== ROHU_029862 Basement membrane-specific heparan sulfate proteoglycan core-like protein, Labeo rohita ==

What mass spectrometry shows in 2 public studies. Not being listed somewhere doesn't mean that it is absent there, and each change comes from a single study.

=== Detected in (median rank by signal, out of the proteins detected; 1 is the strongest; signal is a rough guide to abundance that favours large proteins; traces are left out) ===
- kidney (Labeo rohita with Edwardsiella tarda)  rank 31 of 660 (1 study)
- kidney  rank 35 of 820 (1 study)
- intestine  rank 370 of 2000 (1 study)